# hsp98 Heat shock protein hsp98, Neurospora crassa

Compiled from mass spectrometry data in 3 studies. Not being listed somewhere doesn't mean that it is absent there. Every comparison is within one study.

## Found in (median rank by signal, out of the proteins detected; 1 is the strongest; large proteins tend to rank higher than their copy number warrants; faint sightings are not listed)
- conidia; #85 of 3600 (1 study)
- mycelium; #120 of 3600 (1 study)
- cultured cells; #600 of 3200 (2 studies, 540 to 670)